# Proteins in the conditioned medium of rat NR8383 alveolar macrophages given vehicle [1-260 of 781]

NR8383 is a rat alveolar macrophage cell line. Here the cells were kept for 24 h in serum-free medium containing only DMSO, the solvent of a proprotein convertase inhibitor. This is the control arm of an experiment testing that inhibitor and the viral RNA mimic Poly(I:C). Proprotein convertases are proteases that activate many secreted and membrane proteins by cleaving their precursors.

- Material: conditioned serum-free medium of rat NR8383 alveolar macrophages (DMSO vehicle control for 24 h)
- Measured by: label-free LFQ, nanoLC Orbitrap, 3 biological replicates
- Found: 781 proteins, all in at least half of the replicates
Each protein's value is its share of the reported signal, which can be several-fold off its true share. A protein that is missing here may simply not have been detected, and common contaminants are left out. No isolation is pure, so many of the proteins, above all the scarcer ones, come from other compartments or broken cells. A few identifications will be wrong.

rank	gene	amount (ppm)	found in	usual location
1	Actg1	47000	3/3	cytoplasm and cytoskeleton
2	Aldoa	29000	3/3	cytoplasm and myofibril
3	Pkm	25000	3/3	cytoplasm and nucleus
4	Txn	24000	3/3	nucleus and cytoplasm
5	Gapdh	22000	3/3	cytoplasm and cytosol
6	Psap	20000	3/3	lysosome and secreted
7	Prdx1	20000	3/3	cytoplasm
8	Lyz1	19000	3/3	secreted
9	Prdx5	18000	3/3	mitochondrion and cytoplasm
10	Hspa8	18000	3/3	cytoplasm and melanosome
11	Tpi1	17000	3/3	cytoplasm
12	Eno1	17000	3/3	cytoplasm and cell membrane
13	Acta1/Actc1/Actg2/…	17000	3/3	cytoplasm and cytoskeleton
14	Ldha	15000	3/3	cytoplasm
15	Tmsb4x	14000	3/3	cytoplasm and cytoskeleton
16	Vim	14000	3/3	cytoplasm and cytoskeleton
17	Anxa1	13000	3/3	nucleus and cytoplasm
18	Akr1b7	13000	3/3	cytoplasm
19	Ppia	12000	3/3	cytoplasm and secreted
20	Lgals3	12000	3/3	cytoplasm and nucleus
21	Gpi	11000	3/3	cytoplasm and secreted
22	Pgk1	11000	3/3	cytoplasm and cytosol
23	Ctsd	11000	3/3	lysosome and melanosome
24	Eef1a1	11000	3/3	cytoplasm and nucleus
25	H2ac18	10000	3/3	nucleus and chromosome
26	Hspa5	10000	3/3	endoplasmic reticulum and melanosome
27	Pfn1	9800	3/3	cytoplasm and cytoskeleton
28	Tkt	9500	3/3	
29	Hsp90ab1	9300	3/3	cytoplasm and melanosome
30	Gpnmb	9200	3/3	cell membrane and melanosome membrane
31	B2m	9200	3/3	secreted
32	Arhgdia	9100	3/3	cytoplasm
33	Tubb4b	8900	3/3	cytoplasm and cytoskeleton
34	Eef2	8000	3/3	cytoplasm and nucleus
35	H2bc1	7900	3/3	nucleus and chromosome
36	Capg	7800	3/3	nucleus and cytoplasm
37	Cap1	7600	3/3	cell membrane
38	Vcp	7500	3/3	cytoplasm and cytosol
39	Nme2	7400	3/3	cytoplasm and cell projection
40	Anxa2	7100	3/3	secreted and extracellular space
41	Cfl1	6400	3/3	nucleus and cytoplasm
42	Msn	6000	3/3	cell membrane and cytoplasm
43	Pgam1	5800	3/3	
44	H4c2	5700	3/3	nucleus and chromosome
45	Ctsb	5600	3/3	lysosome and melanosome
46	Hsp90aa1	5500	3/3	nucleus and cytoplasm
47	Pgd	5500	3/3	cytoplasm
48	Tuba1b	5500	3/3	cytoplasm and cytoskeleton
49	Anxa5	5300	3/3	
50	Actn4	5300	3/3	nucleus and cytoplasm
51	Sod1	5100	3/3	cytoplasm and nucleus
52	Mdh1	5100	3/3	cytoplasm and cytosol
53	Tpm3	5000	3/3	cytoplasm and cytoskeleton
54	Grn	4900	3/3	secreted and lysosome
55	Vat1	4900	3/3	cytoplasm and mitochondrion
56	P4hb	4800	3/3	endoplasmic reticulum and melanosome
57	Lpl	4500	3/3	cell membrane and secreted
58	Cstb	4400	3/3	cytoplasm
59	Lta4h	4400	3/3	cytoplasm
60	Gdi2	4300	3/3	cytoplasm and membrane
61	Taldo1	4100	3/3	nucleus and cytoplasm
62	Arpc2	3800	3/3	cytoplasm and cytoskeleton
63	Hnrnpa2b1	3700	3/3	nucleus and cytoplasm
64	Wdr1	3600	3/3	cytoplasm and cytoskeleton
65	Cltc	3500	3/3	cytoplasmic vesicle membrane and membrane
66	Fabp5	3500	3/3	cytoplasm and nucleus
67	Gsn	3300	3/3	secreted and cytoplasm
68	Ccl6	3200	3/3	secreted
69	S100a11	3100	3/3	cytoplasm and nucleus
70	Ywhae	3000	3/3	nucleus and cytoplasm
71	Mmp9	2800	3/3	secreted and extracellular space
72	Ywhaz	2800	3/3	cytoplasm and melanosome
73	Tubb5	2800	3/3	cytoplasm and cytoskeleton
74	Akr1a1	2800	3/3	cytoplasm and cytosol
75	Actn1	2800	3/3	cytoplasm and cytoskeleton
76	Atp6v1b2	2500	3/3	apical cell membrane and melanosome
77	Mtpn	2400	3/3	cytoplasm and nucleus
78	Agt	2200	3/3	secreted
79	Myh9	2200	3/3	cytoplasm and cytoskeleton
80	G6pdx	2200	3/3	cytoplasm and cytosol
81	Clic1	2200	3/3	nucleus and cytoplasm
82	Actr3	2100	3/3	cytoplasm and cytoskeleton
83	Mdh2	2100	3/3	mitochondrion
84	Cndp2	2100	3/3	cytoplasm
85	Eno2	2100	3/3	cytoplasm and cell membrane
86	Hmgb1	2000	3/3	nucleus and cytoplasm
87	Tpt1	2000	3/3	cytoplasm
88	Calr	2000	3/3	endoplasmic reticulum and cytoplasm
89	Eif5a	1900	3/3	cytoplasm and nucleus
90	Fabp4	1900	3/3	cytoplasm and nucleus
91	Gda	1900	3/3	
92	Pnp	1900	3/3	cytoplasm
93	Idh1	1900	3/3	cytoplasm and cytosol
94	Rnh1	1900	3/3	cytoplasm and nucleus
95	Lmna	1800	3/3	nucleus and nucleoplasm
96	Uba1	1800	3/3	cytoplasm and mitochondrion
97	Ywhag	1800	3/3	cytoplasm and cytosol
98	Eif4a2	1800	3/3	
99	Nucb1	1800	3/3	Golgi and cytoplasm
100	Pdia3	1800	3/3	endoplasmic reticulum and melanosome
101	Mvp	1700	3/3	cytoplasm and nucleus
102	Stip1	1700	3/3	cytoplasm and nucleus
103	Nampt	1700	3/3	nucleus and cytoplasm
104	Hspa4	1700	3/3	cytoplasm
105	Atic	1600	3/3	cytoplasm and cytosol
106	P16391	1600	3/3	membrane
107	Gstp1	1600	3/3	cytoplasm and mitochondrion
108	Capzb	1500	3/3	cytoplasm and cytoskeleton
109	Dpysl2	1500	3/3	cytoplasm and cytosol
110	Il1rn	1500	3/3	secreted
111	App	1500	3/3	cell membrane and membrane
112	Pygl	1500	3/3	cytoplasm and cytosol
113	Arpc1b	1500	3/3	cytoplasm and cytoskeleton
114	Rplp2	1500	3/3	
115	Serpinb1a	1500	3/3	secreted and cytoplasm
116	Myl6	1500	3/3	
117	Blmh	1500	3/3	cytoplasm and cytoplasmic granule
118	Rpsa	1400	3/3	cell membrane and cytoplasm
119	Kpnb1	1400	3/3	cytoplasm and nucleus
120	Cct3	1400	3/3	cytoplasm
121	Cst3	1400	3/3	secreted
122	Ywhah	1400	3/3	cytoplasm
123	Hnrnpa3	1400	3/3	nucleus
124	Lgmn	1300	3/3	lysosome
125	Ppib	1300	3/3	endoplasmic reticulum and melanosome
126	Txnrd1	1300	3/3	cytoplasm
127	Manf	1300	3/3	secreted and endoplasmic reticulum
128	Eef1g	1300	3/3	
129	Eef1d	1300	3/3	nucleus
130	Pdlim1	1300	3/3	cytoplasm and cytoskeleton
131	Tpm4	1300	3/3	cytoplasm and cytoskeleton
132	Pls3	1200	3/3	cytoplasm
133	Cct2	1200	3/3	cytoplasm
134	Hk3	1200	3/3	
135	Ostf1	1200	3/3	cytoplasm
136	Pdcd6ip	1200	3/3	cytoplasm and cytosol
137	Lgals3bp	1200	3/3	secreted and extracellular space
138	Timp2	1200	3/3	secreted
139	H1-4	1200	3/3	nucleus and chromosome
140	Pgls	1200	3/3	cytoplasm
141	Cct5	1200	3/3	cytoplasm and cytoskeleton
142	Mif	1100	3/3	secreted and cytoplasm
143	Kif27	1100	3/3	cytoplasm and cytoskeleton
144	Pabpc1	1100	3/3	cytoplasm and stress granule
145	Ncl	1100	3/3	nucleus and nucleolus
146	Tagln2	1100	3/3	
147	Cotl1	1100	3/3	cytoplasm and cytoskeleton
148	Actr2	1100	3/3	cytoplasm and cytoskeleton
149	Adissp	1100	3/3	secreted
150	Cd44	1100	3/3	cell membrane and cell projection
151	Snd1	1100	3/3	cytoplasm and nucleus
152	Capza2	1100	3/3	
153	RT1-Aw2	1000	3/3	membrane
154	Got2	1000	3/3	mitochondrion and cell membrane
155	Pdia6	1000	3/3	endoplasmic reticulum and cell membrane
156	Comt	1000	3/3	cytoplasm and cell membrane
157	Rps3a	1000	3/3	cytoplasm and nucleus
158	Ifi30	1000	3/3	secreted and lysosome
159	Prdx2	1000	3/3	cytoplasm
160	Ctsz	990	3/3	secreted
161	Yars1	990	3/3	cytoplasm and nucleus
162	Mmp12	980	3/3	secreted and extracellular space
163	Lap3	960	3/3	cytoplasm
164	Hmox1	950	3/3	endoplasmic reticulum
165	H3-3b	940	3/3	nucleus and chromosome
166	Pdia4	900	3/3	endoplasmic reticulum and melanosome
167	Rhoa	900	3/3	cell membrane and cytoplasm
168	Park7	900	3/3	cell membrane and cytoplasm
169	Sod2	860	3/3	mitochondrion
170	Psme1	860	3/3	
171	Nme1	850	3/3	cytoplasm and nucleus
172	Vcl	840	3/3	cell membrane and cell junction
173	Hsp90b1	840	3/3	endoplasmic reticulum and sarcoplasmic reticulum lumen
174	Fkbp1a	840	3/3	cytoplasm and cytosol
175	Tubb2a	830	3/3	cytoplasm and cytoskeleton
176	Tcp1	830	3/3	cytoplasm and cytosol
177	Rps8	830	3/3	cytoplasm and membrane
178	Hnrnpk	800	3/3	cytoplasm and nucleus
179	Tshr	800	2/3	cell membrane and basolateral cell membrane
180	Pitpna	790	3/3	cytoplasm and nucleus
181	Hnrnpa1	790	3/3	nucleus and cytoplasm
182	Prdx6	780	3/3	cytoplasm and lysosome
183	Alcam	780	3/3	cell membrane and cell projection
184	Rpl4	770	3/3	cytoplasm
185	Acot2/Acot1	760	3/3	mitochondrion
186	Rps3	760	3/3	cytoplasm and nucleus
187	Ywhab	760	3/3	cytoplasm and melanosome
188	Dbi	750	3/3	endoplasmic reticulum and Golgi
189	Ak2	750	3/3	mitochondrion
190	Map4	750	3/3	cytoplasm and cytoskeleton
191	Wars1	740	3/3	cytoplasm
192	Hint1	740	3/3	cytoplasm and nucleus
193	Atp6v1e1	720	3/3	apical cell membrane and cytoplasmic vesicle
194	Gsr	720	3/3	mitochondrion and cytoplasm
195	Dstn	700	3/3	
196	Psme2	700	3/3	
197	Asns	690	3/3	
198	Cmpk1	680	3/3	nucleus and cytoplasm
199	Glod4	670	3/3	mitochondrion
200	Pebp1	670	3/3	cytoplasm and membrane
201	Rpl5	660	3/3	cytoplasm and nucleus
202	Rplp1	660	3/3	
203	Akr1b1	650	3/3	cytoplasm
204	Aars1	650	3/3	cytoplasm and nucleus
205	Aprt	650	3/3	cytoplasm
206	Hprt1	640	3/3	cytoplasm
207	Anxa4	640	3/3	zymogen granule membrane
208	Rps28	630	3/3	cytoplasm and cytosol
209	Psmc3	610	3/3	cytoplasm and nucleus
210	Cct4	610	3/3	cytoplasm and melanosome
211	Pak2	610	3/3	cytoplasm and nucleus
212	Dync1h1	600	3/3	cytoplasm and cytoskeleton
213	Gsto1	600	3/3	cytoplasm and cytosol
214	S100a10	600	3/3	
215	Rars1	600	3/3	cytoplasm and cytosol
216	Rac1	600	3/3	cell membrane and melanosome
217	Hspe1	590	3/3	mitochondrion
218	Crip1	580	3/3	
219	Gars1	570	3/3	cytoplasm and mitochondrion
220	Pa2g4	570	3/3	cytoplasm and nucleus
221	Rack1	560	3/3	cell membrane and cytoplasm
222	Ptpn6	550	3/3	cytoplasm and nucleus
223	Ran	540	3/3	nucleus and cytoplasm
224	Rpl10a	540	3/3	cytoplasm
225	Rps14	530	3/3	cytoplasm and nucleus
226	Calu	530	3/3	endoplasmic reticulum and Golgi
227	Rps17	530	3/3	cytoplasm and nucleus
228	Map2k1	530	3/3	cytoplasm and cytoskeleton
229	Rps12	520	3/3	nucleus and nucleolus
230	Smpdl3a	520	3/3	secreted
231	Capza1	520	3/3	cytoplasm and cytoskeleton
232	Syncrip	510	3/3	nucleus and nucleoplasm
233	Ppt1	510	3/3	lysosome and secreted
234	Aco1	500	3/3	cytoplasm and cytosol
235	Prdx4	500	2/3	cytoplasm and endoplasmic reticulum
236	Fam3c	500	3/3	secreted and cytoplasmic vesicle
237	Pfkp	490	3/3	cytoplasm
238	Clta	490	3/3	cytoplasmic vesicle membrane and membrane
239	Clic4	490	3/3	cytoplasm and cytoskeleton
240	Xpnpep1	490	3/3	cytoplasm
241	Hmgb2	490	3/3	nucleus and chromosome
242	Ahcy	480	3/3	cytoplasm and melanosome
243	Psmd11	480	3/3	nucleus and cytoplasm
244	Pdxk	480	3/3	cytoplasm and cytosol
245	Anp32a	470	3/3	nucleus and cytoplasm
246	Ccn3	470	3/3	secreted and cytoplasm
247	Ywhaq	460	3/3	cytoplasm
248	Ufm1	460	3/3	nucleus and cytoplasm
249	St13	450	3/3	cytoplasm
250	Mapre1	440	3/3	cytoplasm and cytoskeleton
251	Psmc4	440	3/3	cytoplasm and nucleus
252	Lasp1	440	3/3	cytoplasm and cell cortex
253	Ddx39b	430	3/3	nucleus and cytoplasm
254	Acaca	430	3/3	cytoplasm and cytosol
255	Eif2s3	430	3/3	cytoplasm and cytosol
256	Csrp1	430	3/3	nucleus
257	Nap1l1	430	3/3	nucleus and melanosome
258	Rps21	420	3/3	cytoplasm and cytosol
259	Hspd1	420	3/3	mitochondrion
260	Ube2n	410	3/3	

Much of the top of the list consists of intracellular proteins such as actin, glycolytic enzymes, peroxiredoxins, chaperones and histones, which commonly reach serum-free culture medium through release or cell turnover. Classic macrophage secretory and lysosomal products also rank high, including prosaposin, lysozyme, galectin-3, cathepsin D and Gpnmb.